## LPA 20:1

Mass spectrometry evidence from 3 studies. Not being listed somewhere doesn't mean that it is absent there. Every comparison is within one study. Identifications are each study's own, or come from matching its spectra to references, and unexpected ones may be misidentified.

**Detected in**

- feces (Mus musculus) [1 study]
- Neuro2A cells (Mus musculus) [1 study]
- blood plasma (Rattus norvegicus) [1 study]